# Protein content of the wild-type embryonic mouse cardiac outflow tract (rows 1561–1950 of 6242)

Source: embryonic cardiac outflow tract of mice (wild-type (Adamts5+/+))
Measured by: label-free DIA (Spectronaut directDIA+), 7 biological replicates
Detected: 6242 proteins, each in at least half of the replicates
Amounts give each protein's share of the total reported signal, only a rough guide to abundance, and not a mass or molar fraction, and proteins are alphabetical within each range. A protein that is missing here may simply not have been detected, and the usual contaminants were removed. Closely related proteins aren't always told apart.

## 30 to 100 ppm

| Gene name | Accession | Protein |
| --- | --- | --- |
| Aaas | P58742 | Aladin |
| Aarsd1 | Q3THG9 | Alanyl-tRNA editing protein Aarsd1 |
| Abhd16a | Q9Z1Q2 | Phosphatidylserine lipase ABHD16A |
| Abitram | Q80ZQ9 | Protein Abitram |
| Aco1 | P28271 | Cytoplasmic aconitate hydratase |
| Acsl1 | P41216 | Long-chain-fatty-acid--CoA ligase 1 |
| Actb | P60710 | Actin, cytoplasmic 1 |
| Adam10 | O35598 | Disintegrin and metalloproteinase domain-containing protein 10 |
| Add3 | Q9QYB5 | Gamma-adducin |
| Adpgk | Q8VDL4 | ADP-dependent glucokinase |
| Agps | Q8C0I1 | Alkyldihydroxyacetonephosphate synthase, peroxisomal |
| Akr1b7 | P21300 | Aldo-keto reductase family 1 member B7 |
| Akt1 | P31750 | RAC-alpha serine/threonine-protein kinase |
| Alad | P10518 | Delta-aminolevulinic acid dehydratase |
| Aldh4a1 | Q8CHT0 | Delta-1-pyrroline-5-carboxylate dehydrogenase, mitochondrial |
| Anxa11 | P97384 | Annexin A11 |
| Anxa4 | P97429 | Annexin A4 |
| Aox3 | G3X982 | Aldehyde oxidase 3 |
| Ap1g1 | P22892 | AP-1 complex subunit gamma-1 |
| Apob | E9Q414 | Apolipoprotein B-100 |
| Apom | Q9Z1R3 | Apolipoprotein M |
| Arf6 | P62331 | ADP-ribosylation factor 6 |
| Arfip1 | G5E8V9 | Arfaptin-1 |
| Arhgef7 | Q9ES28 | Rho guanine nucleotide exchange factor 7 |
| Arih1 | Q9Z1K5 | E3 ubiquitin-protein ligase ARIH1 |
| Arl1 | P61211 | ADP-ribosylation factor-like protein 1 |
| Arl2 | Q9D0J4 | ADP-ribosylation factor-like protein 2 |
| Arl6ip1 | Q9JKW0 | ADP-ribosylation factor-like protein 6-interacting protein 1 |
| Armc10 | Q9D0L7 | Armadillo repeat-containing protein 10 |
| As3mt | Q91WU5 | Arsenite methyltransferase |
| Atp1b3 | P97370 | Sodium/potassium-transporting ATPase subunit beta-3 |
| Atp6v1g1 | Q9CR51 | V-type proton ATPase subunit G 1 |
| Bckdha | P50136 | 2-oxoisovalerate dehydrogenase subunit alpha, mitochondrial |
| Bcl2l13 | P59017 | Bcl-2-like protein 13 |
| Blvra | Q9CY64 | Biliverdin reductase A |
| Bnip1 | Q6QD59 | Vesicle transport protein SEC20 |
| Bola1 | Q9D8S9 | BolA-like protein 1 |
| Cab39 | Q06138 | Calcium-binding protein 39 |
| Cacna2d1 | O08532 | Voltage-dependent calcium channel subunit alpha-2/delta-1 |
| Camk2a | P11798 | Calcium/calmodulin-dependent protein kinase type II subunit alpha |
| Camk2d | Q6PHZ2 | Calcium/calmodulin-dependent protein kinase type II subunit delta |
| Camk2g | Q923T9 | Calcium/calmodulin-dependent protein kinase type II subunit gamma |
| Cars2 | Q8BYM8 | Probable cysteine--tRNA ligase, mitochondrial |
| Casp3 | P70677 | Caspase-3 |
| Casq1 | O09165 | Calsequestrin-1 |
| Ccdc150 | Q8CDI7 | Coiled-coil domain-containing protein 150 |
| Ccdc6 | D3YZP9 | Coiled-coil domain-containing protein 6 |
| Cd63 | P41731 | CD63 antigen |
| Cdc23 | Q8BGZ4 | Cell division cycle protein 23 homolog |
| Cdh13 | Q9WTR5 | Cadherin-13 |
| Cdh3 | P10287 | Cadherin-3 |
| Cdipt | Q8VDP6 | CDP-diacylglycerol--inositol 3-phosphatidyltransferase |
| Cdk4 | P30285 | Cyclin-dependent kinase 4 |
| Celf2 | Q9Z0H4 | CUGBP Elav-like family member 2 |
| Cfdp1 | O88271 | Craniofacial development protein 1 |
| Cgref1 | Q8R1U2 | Cell growth regulator with EF hand domain protein 1 |
| Chp1 | P61022 | Calcineurin B homologous protein 1 |
| Ciapin1 | Q8WTY4 | Anamorsin |
| Cisd2 | Q9CQB5 | CDGSH iron-sulfur domain-containing protein 2 |
| Ckap5 | A2AGT5 | Cytoskeleton-associated protein 5 |
| Clec16a | Q80U30 | Protein CLEC16A |
| Clptm1 | Q8VBZ3 | Putative lipid scramblase CLPTM1 |
| Cltb | Q6IRU5 | Clathrin light chain B |
| Clybl | Q8R4N0 | Citramalyl-CoA lyase, mitochondrial |
| Cmtm4 | Q8CJ61 | CKLF-like MARVEL transmembrane domain-containing protein 4 |
| Col14a1 | Q80X19 | Collagen alpha-1(XIV) chain |
| Col6a1 | Q04857 | Collagen alpha-1(VI) chain |
| Comt | O88587 | Catechol O-methyltransferase |
| Copg2 | Q9QXK3 | Coatomer subunit gamma-2 |
| Cops3 | O88543 | COP9 signalosome complex subunit 3 |
| Cops7a | Q9CZ04 | COP9 signalosome complex subunit 7a |
| Cpne1 | Q8C166 | Copine-1 |
| Cpsf1 | Q9EPU4 | Cleavage and polyadenylation specificity factor subunit 1 |
| Cpsf7 | Q8BTV2 | Cleavage and polyadenylation specificity factor subunit 7 |
| Cpt1a | P97742 | Carnitine O-palmitoyltransferase 1, liver isoform |
| Creb1 | Q01147 | Cyclic AMP-responsive element-binding protein 1 |
| Creld1 | Q91XD7 | Protein disulfide isomerase Creld1 |
| Cstf3 | Q99LI7 | Cleavage stimulation factor subunit 3 |
| Ctbp2 | P56546 | C-terminal-binding protein 2 |
| Ctnnbl1 | Q9CWL8 | Beta-catenin-like protein 1 |
| Ctps2 | P70303 | CTP synthase 2 |
| Cul1 | Q9WTX6 | Cullin-1 |
| Cul2 | Q9D4H8 | Cullin-2 |
| Cul3 | Q9JLV5 | Cullin-3 |
| Cyfip1 | Q7TMB8 | Cytoplasmic FMR1-interacting protein 1 |
| Cyp20a1 | Q8BKE6 | Cytochrome P450 20A1 |
| Cyrib | Q921M7 | CYFIP-related Rac1 interactor B |
| Dag1 | Q62165 | Dystroglycan 1 |
| Dbt | P53395 | Lipoamide acyltransferase component of branched-chain alpha-keto acid dehydrogenase complex, mitochondrial |
| Dcaf8 | Q8N7N5 | DDB1- and CUL4-associated factor 8 |
| Dcn | P28654 | Decorin |
| Dcps | Q9DAR7 | m7GpppX diphosphatase |
| Dctn1 | O08788 | Dynactin subunit 1 |
| Dctn3 | Q9Z0Y1 | Dynactin subunit 3 |
| Ddc | O88533 | Aromatic-L-amino-acid decarboxylase |
| Ddi2 | A2ADY9 | Protein DDI1 homolog 2 |
| Ddx18 | Q8K363 | ATP-dependent RNA helicase DDX18 |
| Dhx30 | Q99PU8 | ATP-dependent RNA helicase DHX30 |
| Diaph1 | O08808 | Protein diaphanous homolog 1 |
| Dis3 | Q9CSH3 | Exosome complex exonuclease RRP44 |
| Dkc1 | Q9ESX5 | H/ACA ribonucleoprotein complex subunit DKC1 |
| Dnajb4 | Q9D832 | DnaJ homolog subfamily B member 4 |
| Dnajc7 | Q9QYI3 | DnaJ homolog subfamily C member 7 |
| Dpm3 | Q9D1Q4 | Dolichol-phosphate mannosyltransferase subunit 3 |
| Dr1 | Q91WV0 | Protein Dr1 |
| Dst | Q91ZU6 | Dystonin |
| Dync1li2 | Q6PDL0 | Cytoplasmic dynein 1 light intermediate chain 2 |
| Efemp2 | Q9WVJ9 | EGF-containing fibulin-like extracellular matrix protein 2 |
| Ehbp1l1 | Q99MS7 | EH domain-binding protein 1-like protein 1 |
| Ei24 | Q61070 | Etoposide-induced protein 2.4 |
| Eif1 | P48024 | Eukaryotic translation initiation factor 1 |
| Eif1ax | Q8BMJ3 | Eukaryotic translation initiation factor 1A, X-chromosomal |
| Elp1 | Q7TT37 | Elongator complex protein 1 |
| Elp2 | Q91WG4 | Elongator complex protein 2 |
| Elp3 | Q9CZX0 | Elongator complex protein 3 |
| Enah | Q03173 | Protein enabled homolog |
| Epb41l2 | O70318 | Band 4.1-like protein 2 |
| Ergic3 | Q9CQE7 | Endoplasmic reticulum-Golgi intermediate compartment protein 3 |
| Ero1a | Q8R180 | ERO1-like protein alpha |
| Fam114a1 | Q9D281 | Protein Noxp20 |
| FAM120A | Q6A0A9 | Constitutive coactivator of PPAR-gamma-like protein 1 |
| Fam136a | Q9CR98 | Protein FAM136A |
| Fat4 | Q2PZL6 | Protocadherin Fat 4 |
| Fbxw8 | Q8BIA4 | F-box/WD repeat-containing protein 8 |
| Fdps | Q920E5 | Farnesyl pyrophosphate synthase |
| Fgg | Q8VCM7 | Fibrinogen gamma chain |
| Fhl3 | Q9R059 | Four and a half LIM domains protein 3 |
| Flot1 | O08917 | Flotillin-1 |
| Flot2 | Q60634 | Flotillin-2 |
| Fyttd1 | Q91Z49 | UAP56-interacting factor |
| Gar1 | Q9CY66 | H/ACA ribonucleoprotein complex subunit 1 |
| Gask1b | Q3UPI1 | Golgi-associated kinase 1B |
| Gatad2b | Q8VHR5 | Transcriptional repressor p66-beta |
| Get4 | Q9D1H7 | Golgi to ER traffic protein 4 homolog |
| Gga1 | Q8R0H9 | ADP-ribosylation factor-binding protein GGA1 |
| Git1 | Q68FF6 | ARF GTPase-activating protein GIT1 |
| Glb1 | P23780 | Beta-galactosidase |
| Gls | D3Z7P3 | Glutaminase kidney isoform, mitochondrial |
| Gmppb | Q8BTZ7 | Mannose-1-phosphate guanylyltransferase catalytic subunit beta |
| Gna11 | P21278 | Guanine nucleotide-binding protein subunit alpha-11 |
| Gnb3 | Q61011 | Guanine nucleotide-binding protein G(I)/G(S)/G(T) subunit beta-3 |
| Gnl1 | P36916 | Guanine nucleotide-binding protein-like 1 |
| Gpc1 | Q9QZF2 | Glypican-1 |
| Gpd2 | Q64521 | Glycerol-3-phosphate dehydrogenase, mitochondrial |
| Gpx8 | Q9D7B7 | Probable glutathione peroxidase 8 |
| Gsk3b | Q9WV60 | Glycogen synthase kinase-3 beta |
| Gsta4 | P24472 | Glutathione S-transferase A4 |
| Gstm5 | P48774 | Glutathione S-transferase Mu 5 |
| Gtpbp4 | Q99ME9 | GTP-binding protein 4 |
| Gucy1a1 | Q9ERL9 | Guanylate cyclase soluble subunit alpha-1 |
| H6pd | Q8CFX1 | GDH/6PGL endoplasmic bifunctional protein |
| Hcfc1 | Q61191 | Host cell factor 1 |
| Hdac2 | P70288 | Histone deacetylase 2 |
| Hexa | P29416 | Beta-hexosaminidase subunit alpha |
| Hmox2 | O70252 | Heme oxygenase 2 |
| Hnrnpll | Q921F4 | Heterogeneous nuclear ribonucleoprotein L-like |
| Hsbp1 | Q9CQZ1 | Heat shock factor-binding protein 1 |
| Huwe1 | Q7TMY8 | E3 ubiquitin-protein ligase HUWE1 |
| Iars2 | Q8BIJ6 | Isoleucine--tRNA ligase, mitochondrial |
| Ier3ip1 | Q9CR20 | Immediate early response 3-interacting protein 1 |
| Ighg2b | P01867 | Immunoglobulin heavy constant gamma 2B |
| Ik | Q9Z1M8 | Protein Red |
| Ikbip | Q9DBZ1 | Inhibitor of nuclear factor kappa-B kinase-interacting protein |
| Ipo4 | Q8VI75 | Importin-4 |
| Isoc1 | Q91V64 | Isochorismatase domain-containing protein 1 |
| Isyna1 | Q9JHU9 | Inositol-3-phosphate synthase 1 |
| Itga9 | B8JK39 | Integrin alpha-9 |
| Itpa | Q9D892 | Inosine triphosphate pyrophosphatase |
| Kank2 | Q8BX02 | KN motif and ankyrin repeat domain-containing protein 2 |
| Kars1 | Q99MN1 | Lysine--tRNA ligase |
| Klc1 | O88447 | Kinesin light chain 1 |
| Klhl31 | Q8BWA5 | Kelch-like protein 31 |
| Kng1 | O08677 | Kininogen-1 |
| Kpna1 | Q60960 | Importin subunit alpha-5 |
| Kpna6 | O35345 | Importin subunit alpha-7 |
| Krt19 | P19001 | Keratin, type I cytoskeletal 19 |
| Krt7 | Q9DCV7 | Keratin, type II cytoskeletal 7 |
| Lama5 | Q61001 | Laminin subunit alpha-5 |
| Lamb2 | Q61292 | Laminin subunit beta-2 |
| Lamp1 | P11438 | Lysosome-associated membrane glycoprotein 1 |
| Lamp2 | P17047 | Lysosome-associated membrane glycoprotein 2 |
| Lamtor2 | Q9JHS3 | Ragulator complex protein LAMTOR2 |
| Lancl2 | Q9JJK2 | LanC-like protein 2 |
| Larp1 | Q6ZQ58 | La-related protein 1 |
| Larp7 | Q05CL8 | La-related protein 7 |
| Lbh | Q9CX60 | Protein LBH |
| Lclat1 | Q3UN02 | Lysocardiolipin acyltransferase 1 |
| Lin7c | O88952 | Protein lin-7 homolog C |
| Lmcd1 | Q8VEE1 | LIM and cysteine-rich domains protein 1 |
| Loxl1 | P97873 | Lysyl oxidase homolog 1 |
| Lsm14a | Q8K2F8 | Protein LSM14 homolog A |
| Ltbp1 | Q8CG19 | Latent-transforming growth factor beta-binding protein 1 |
| Lyn | P25911 | Tyrosine-protein kinase Lyn |
| Mad2l1 | Q9Z1B5 | Mitotic spindle assembly checkpoint protein MAD2A |
| Map2k1 | P31938 | Dual specificity mitogen-activated protein kinase kinase 1 |
| Map2k4 | P47809 | Dual specificity mitogen-activated protein kinase kinase 4 |
| Map3k20 | Q9ESL4 | Mitogen-activated protein kinase kinase kinase 20 |
| Map3k5 | O35099 | Mitogen-activated protein kinase kinase kinase 5 |
| Map7d1 | A2AJI0 | MAP7 domain-containing protein 1 |
| Me1 | P06801 | NADP-dependent malic enzyme |
| Me2 | Q99KE1 | NAD-dependent malic enzyme, mitochondrial |
| Med12 | A2AGH6 | Mediator of RNA polymerase II transcription subunit 12 |
| Metap2 | O08663 | Methionine aminopeptidase 2 |
| Mical1 | Q8VDP3 | [F-actin]-monooxygenase MICAL1 |
| Mmut | P16332 | Methylmalonyl-CoA mutase, mitochondrial |
| Mogs | Q80UM7 | Mannosyl-oligosaccharide glucosidase |
| Mpc1 | P63030 | Mitochondrial pyruvate carrier 1 |
| Mpc2 | Q9D023 | Mitochondrial pyruvate carrier 2 |
| Mpi | Q924M7 | Mannose-6-phosphate isomerase |
| Mrc2 | Q64449 | C-type mannose receptor 2 |
| Mri1 | Q9CQT1 | Methylthioribose-1-phosphate isomerase |
| Mrpl18 | Q9CQL5 | Large ribosomal subunit protein uL18m |
| Mrpl2 | Q9D773 | Large ribosomal subunit protein uL2m |
| Mrpl37 | Q921S7 | Large ribosomal subunit protein mL37 |
| Mrpl41 | Q9CQN7 | Large ribosomal subunit protein mL41 |
| Mrpl47 | Q8K2Y7 | Large ribosomal subunit protein uL29m |
| Msh6 | P54276 | DNA mismatch repair protein Msh6 |
| Msra | Q9D6Y7 | Mitochondrial peptide methionine sulfoxide reductase |
| Mtarc2 | Q922Q1 | Mitochondrial amidoxime reducing component 2 |
| Mtnd5 | P03921 | NADH-ubiquinone oxidoreductase chain 5 |
| Mtrex | Q9CZU3 | Exosome RNA helicase MTR4 |
| Mylk3 | Q3UIZ8 | Myosin light chain kinase 3 |
| Myoz2 | Q9JJW5 | Myozenin-2 |
| Naa25 | Q8BWZ3 | N-alpha-acetyltransferase 25, NatB auxiliary subunit |
| Naa50 | Q6PGB6 | N-alpha-acetyltransferase 50 |
| Nadk2 | Q8C5H8 | NAD kinase 2, mitochondrial |
| Nae1 | Q8VBW6 | NEDD8-activating enzyme E1 regulatory subunit |
| Naga | Q9QWR8 | Alpha-N-acetylgalactosaminidase |
| Nav1 | Q8CH77 | Neuron navigator 1 |
| Ncbp1 | Q3UYV9 | Nuclear cap-binding protein subunit 1 |
| Ncln | Q8VCM8 | BOS complex subunit NCLN |
| Ndufa6 | Q9CQZ5 | NADH dehydrogenase [ubiquinone] 1 alpha subcomplex subunit 6 |
| Ndufb2 | Q9CPU2 | NADH dehydrogenase [ubiquinone] 1 beta subcomplex subunit 2, mitochondrial |
| Necap1 | Q9CR95 | Adaptin ear-binding coat-associated protein 1 |
| Nenf | Q9CQ45 | Neudesin |
| Nktr | P30415 | NK-tumor recognition protein |
| Nrp1 | P97333 | Neuropilin-1 |
| Nsun2 | Q1HFZ0 | RNA cytosine C(5)-methyltransferase NSUN2 |
| Nt5c | Q9JM14 | 5'(3')-deoxyribonucleotidase, cytosolic type |
| Nudt21 | Q9CQF3 | Cleavage and polyadenylation specificity factor subunit 5 |
| Nup107 | Q8BH74 | Nuclear pore complex protein Nup107 |
| Nup160 | Q9Z0W3 | Nuclear pore complex protein Nup160 |
| Nup214 | Q80U93 | Nuclear pore complex protein Nup214 |
| Opa1 | P58281 | Dynamin-like GTPase OPA1, mitochondrial |
| Oplah | Q8K010 | 5-oxoprolinase |
| Osbp | Q3B7Z2 | Oxysterol-binding protein 1 |
| Osbpl8 | B9EJ86 | Oxysterol-binding protein-related protein 8 |
| Oxa1l | Q8BGA9 | Mitochondrial inner membrane protein OXA1L |
| Palld | Q9ET54 | Palladin |
| Papss2 | O88428 | Bifunctional 3'-phosphoadenosine 5'-phosphosulfate synthase 2 |
| Parva | Q9EPC1 | Alpha-parvin |
| Pbrm1 | Q8BSQ9 | Protein polybromo-1 |
| Pcca | Q91ZA3 | Propionyl-CoA carboxylase alpha chain, mitochondrial |
| Pccb | Q99MN9 | Propionyl-CoA carboxylase beta chain, mitochondrial |
| Pcnp | Q6P8I4 | PEST proteolytic signal-containing nuclear protein |
| Pdcl3 | Q8BVF2 | Phosducin-like protein 3 |
| Pdk1 | Q8BFP9 | [Pyruvate dehydrogenase (acetyl-transferring)] kinase isozyme 1, mitochondrial |
| Pea15 | Q62048 | Astrocytic phosphoprotein PEA-15 |
| Pgap1 | Q3UUQ7 | GPI inositol-deacylase |
| Pias2 | Q8C5D8 | E3 SUMO-protein ligase PIAS2 |
| Pitpnb | P53811 | Phosphatidylinositol transfer protein beta isoform |
| Plrg1 | Q922V4 | Pleiotropic regulator 1 |
| Plxnb2 | B2RXS4 | Plexin-B2 |
| Pnn | O35691 | Pinin |
| Pofut2 | Q8VHI3 | GDP-fucose protein O-fucosyltransferase 2 |
| Polr2b | Q8CFI7 | DNA-directed RNA polymerase II subunit RPB2 |
| Pon3 | Q62087 | Serum paraoxonase/lactonase 3 |
| Popdc2 | Q9ES82 | Popeye domain-containing protein 2 |
| Por | P37040 | NADPH--cytochrome P450 reductase |
| Ppa2 | Q91VM9 | Inorganic pyrophosphatase 2, mitochondrial |
| Ppif | Q99KR7 | Peptidyl-prolyl cis-trans isomerase F, mitochondrial |
| Ppih | Q9D868 | Peptidyl-prolyl cis-trans isomerase H |
| Ppme1 | Q8BVQ5 | Protein phosphatase methylesterase 1 |
| Ppp1r12c | Q3UMT1 | Protein phosphatase 1 regulatory subunit 12C |
| Ppp2cb | P62715 | Serine/threonine-protein phosphatase 2A catalytic subunit beta isoform |
| Ppp2r5c | Q60996 | Serine/threonine-protein phosphatase 2A 56 kDa regulatory subunit gamma isoform |
| Ppp3ca | P63328 | Protein phosphatase 3 catalytic subunit alpha |
| Ppp3r1 | Q63810 | Calcineurin subunit B type 1 |
| Ppp4c | P97470 | Serine/threonine-protein phosphatase 4 catalytic subunit |
| Pqbp1 | Q91VJ5 | Polyglutamine-binding protein 1 |
| Prcp | Q7TMR0 | Lysosomal Pro-X carboxypeptidase |
| Prkaa2 | Q8BRK8 | 5'-AMP-activated protein kinase catalytic subunit alpha-2 |
| Prmt5 | Q8CIG8 | Protein arginine N-methyltransferase 5 |
| Prox1 | P48437 | Prospero homeobox protein 1 |
| Prpf4 | Q9DAW6 | U4/U6 small nuclear ribonucleoprotein Prp4 |
| Prrc1 | Q3UPH1 | Protein PRRC1 |
| Prrc2a | Q7TSC1 | Protein PRRC2A |
| Psmb7 | P70195 | Proteasome subunit beta type-7 |
| Ptcd3 | Q14C51 | Small ribosomal subunit protein mS39 |
| Ptgr2 | Q8VDQ1 | Prostaglandin reductase 2 |
| Rab6a | P35279 | Ras-related protein Rab-6A |
| Rae1 | Q8C570 | mRNA export factor |
| Rala | P63321 | Ras-related protein Ral-A |
| Ranbp3 | Q9CT10 | Ran-binding protein 3 |
| Rap1a | P62835 | Ras-related protein Rap-1A |
| Raver1 | Q9CW46 | Ribonucleoprotein PTB-binding 1 |
| Rbbp9 | O88851 | Serine hydrolase RBBP9 |
| Rbm10 | Q99KG3 | RNA-binding protein 10 |
| Rbm12 | Q8R4X3 | RNA-binding protein 12 |
| Rfc3 | Q8R323 | Replication factor C subunit 3 |
| Rheb | Q921J2 | GTP-binding protein Rheb |
| Rhoc | Q62159 | Rho-related GTP-binding protein RhoC |
| Rnf7 | Q9WTZ1 | RING-box protein 2 |
| Rnps1 | Q99M28 | RNA-binding protein with serine-rich domain 1 |
| Rps27a | P62983 | Ubiquitin-ribosomal protein eS31 fusion protein |
| Rps6ka3 | P18654 | Ribosomal protein S6 kinase alpha-3 |
| Rrm2 | P11157 | Ribonucleoside-diphosphate reductase subunit M2 |
| Ryr2 | E9Q401 | Ryanodine receptor 2 |
| Sar1a | P36536 | Small COPII coat GTPase SAR1A |
| Sbds | P70122 | Ribosome maturation protein SBDS |
| Sec61a2 | Q9JLR1 | Protein transport protein Sec61 subunit alpha isoform 2 |
| Sec62 | Q8BU14 | Translocation protein SEC62 |
| Senp7 | Q8BUH8 | Sentrin-specific protease 7 |
| Septin6 | Q9R1T4 | Septin-6 |
| Septin8 | Q8CHH9 | Septin-8 |
| Sf3a2 | Q62203 | Splicing factor 3A subunit 2 |
| Slc16a1 | P53986 | Monocarboxylate transporter 1 |
| Slc4a1 | P04919 | Band 3 anion transport protein |
| Smap | Q9R0P4 | Small acidic protein |
| Smarcc1 | P97496 | SWI/SNF complex subunit SMARCC1 |
| Smchd1 | Q6P5D8 | Structural maintenance of chromosomes flexible hinge domain-containing protein 1 |
| Smpx | Q9DC77 | Small muscular protein |
| Smtnl2 | Q8CI12 | Smoothelin-like protein 2 |
| Snrnp40 | Q6PE01 | U5 small nuclear ribonucleoprotein 40 kDa protein |
| Snta1 | Q61234 | Alpha-1-syntrophin |
| Snw1 | Q9CSN1 | SNW domain-containing protein 1 |
| Snx18 | Q91ZR2 | Sorting nexin-18 |
| Son | Q9QX47 | Protein SON |
| Spag7 | Q7TNE3 | Sperm-associated antigen 7 |
| Spats2 | Q8K1N4 | Spermatogenesis-associated serine-rich protein 2 |
| Spcs1 | Q9D958 | Signal peptidase complex subunit 1 |
| Srp54 | P14576 | Signal recognition particle subunit SRP54 |
| Srp68 | Q8BMA6 | Signal recognition particle subunit SRP68 |
| Srpra | Q9DBG7 | Signal recognition particle receptor subunit alpha |
| Ssbp1 | Q9CYR0 | Single-stranded DNA-binding protein, mitochondrial |
| Stn1 | Q8K2X3 | CST complex subunit STN1 |
| Sun2 | Q8BJS4 | SUN domain-containing protein 2 |
| Supt5h | O55201 | Transcription elongation factor SPT5 |
| Supt6h | Q62383 | Transcription elongation factor SPT6 |
| Thoc6 | Q5U4D9 | THO complex subunit 6 homolog |
| Thumpd1 | Q99J36 | THUMP domain-containing protein 1 |
| Timm10 | P62073 | Mitochondrial import inner membrane translocase subunit Tim10 |
| Timm23 | Q9WTQ8 | Mitochondrial import inner membrane translocase subunit Tim23 |
| Timm9 | Q9WV98 | Mitochondrial import inner membrane translocase subunit Tim9 |
| Tiprl | Q8BH58 | TIP41-like protein |
| Tm9sf2 | P58021 | Transmembrane 9 superfamily member 2 |
| Tmed1 | Q3V009 | Transmembrane emp24 domain-containing protein 1 |
| Tmed4 | Q8R1V4 | Transmembrane emp24 domain-containing protein 4 |
| Tmem254 | P0DN89 | Transmembrane protein 254 |
| Tmem33 | Q9CR67 | Transmembrane protein 33 |
| Tmtc3 | Q8BRH0 | Protein O-mannosyl-transferase TMTC3 |
| Tnc | Q80YX1 | Tenascin |
| Tnks1bp1 | P58871 | 182 kDa tankyrase-1-binding protein |
| Tnni3 | P48787 | Troponin I, cardiac muscle |
| Tomm22 | Q9CPQ3 | Mitochondrial import receptor subunit TOM22 homolog |
| Tp53bp1 | P70399 | TP53-binding protein 1 |
| Trappc3 | O55013 | Trafficking protein particle complex subunit 3 |
| Tsc22d3 | Q9Z2S7 | TSC22 domain family protein 3 |
| Tsfm | Q9CZR8 | Elongation factor Ts, mitochondrial |
| U2surp | Q6NV83 | U2 snRNP-associated SURP motif-containing protein |
| Uba3 | Q8C878 | NEDD8-activating enzyme E1 catalytic subunit |
| Uba6 | Q8C7R4 | Ubiquitin-like modifier-activating enzyme 6 |
| Ube2h | P62257 | Ubiquitin-conjugating enzyme E2 H |
| Ube3a | O08759 | Ubiquitin-protein ligase E3A |
| Ubl5 | Q9EPV8 | Ubiquitin-like protein 5 |
| Ubqln1 | Q8R317 | Ubiquilin-1 |
| Ubqln4 | Q99NB8 | Ubiquilin-4 |
| Uchl5 | Q9WUP7 | Ubiquitin carboxyl-terminal hydrolase isozyme L5 |
| Umps | P13439 | Uridine 5'-monophosphate synthase |
| Usp39 | Q3TIX9 | Ubiquitin carboxyl-terminal hydrolase 39 |
| Vps16 | Q920Q4 | Vacuolar protein sorting-associated protein 16 homolog |
| Vps26a | P40336 | Vacuolar protein sorting-associated protein 26A |
| Vps26b | Q8C0E2 | Vacuolar protein sorting-associated protein 26B |
| Vps28 | Q9D1C8 | Vacuolar protein sorting-associated protein 28 homolog |
| Wbp11 | Q923D5 | WW domain-binding protein 11 |
| Wdr18 | Q4VBE8 | WD repeat-containing protein 18 |
| Wdr20 | Q9D5R2 | WD repeat-containing protein 20 |
| Wdr26 | Q8C6G8 | WD repeat-containing protein 26 |
| Wdr5 | P61965 | WD repeat-containing protein 5 |
| Wdr77 | Q99J09 | Methylosome protein WDR77 |
| Wdsub1 | Q9D0I6 | WD repeat, SAM and U-box domain-containing protein 1 |
| Wls | Q6DID7 | Protein wntless homolog |
| Xpo5 | Q924C1 | Exportin-5 |
| Xpo7 | Q9EPK7 | Exportin-7 |
| Xrn2 | Q9DBR1 | 5'-3' exoribonuclease 2 |
| Yif1b | Q9CX30 | Protein YIF1B |
| Ykt6 | Q9CQW1 | Synaptobrevin homolog YKT6 |
| Zc3h15 | Q3TIV5 | Zinc finger CCCH domain-containing protein 15 |
| Zfr | O88532 | Zinc finger RNA-binding protein |
| Znf326 | O88291 | DBIRD complex subunit ZNF326 |